Cryptococcus neoformans CNAG_03747 – Large subunit ribosomal protein L27Ae

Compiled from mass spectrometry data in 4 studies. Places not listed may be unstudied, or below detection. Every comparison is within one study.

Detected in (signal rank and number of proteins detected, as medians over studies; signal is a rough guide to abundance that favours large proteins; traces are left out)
cultured cells  #77 of 2700 (3 studies, 65 to 240)

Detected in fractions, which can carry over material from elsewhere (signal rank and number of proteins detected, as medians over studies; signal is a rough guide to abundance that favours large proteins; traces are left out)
cultured cells, cytoplasm  #180 of 820 (1 study)

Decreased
DMEM at 37°C and 5% CO2 vs YPD at 30°C, wild type [Cryptococcus neoformans KN99 cells]: 2.4-fold (n=4)